## Chromatin modifying protein 4B-like 1 (Chmp4bl1), Rattus norvegicus

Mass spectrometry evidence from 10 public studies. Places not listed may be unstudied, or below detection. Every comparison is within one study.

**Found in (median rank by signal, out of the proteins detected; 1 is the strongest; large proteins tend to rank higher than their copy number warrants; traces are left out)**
* PC12 cells [rank 750 of 3600 (1 study)]
* cardiomyocytes [rank 1300 of 4700 (2 studies, 640 to 2000)]
* frontal cortex [rank 1900 of 6700 (1 study)]
* prostate [rank 1600 of 3900 (1 study)]
* right atrium [rank 2300 of 5700 (1 study)]
* liver [rank 2000 of 4100 (1 study)]
* right ventricle [rank 2300 of 5300 (1 study)]
* spermatids [rank 2200 of 4200 (1 study)]
* left atrium [rank 2600 of 5600 (1 study)]
* left ventricle [rank 3000 of 5400 (1 study)]
* spermatocytes [rank 2700 of 4300 (1 study)]
* Sertoli cells [rank 3000 of 4400 (1 study)]
* bone marrow mesenchymal stromal cells [rank 4900 of 7300 (1 study)]

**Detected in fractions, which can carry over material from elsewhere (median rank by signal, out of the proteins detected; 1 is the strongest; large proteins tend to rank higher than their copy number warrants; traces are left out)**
* frontal cortex, synaptosomes [rank 1400 of 6700 (1 study)]

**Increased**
* 7-day myotubes vs undifferentiated myoblasts, in membrane-enriched fraction of rat L6 myoblast cell line differentiated into myotubes: 1.6× (n=3)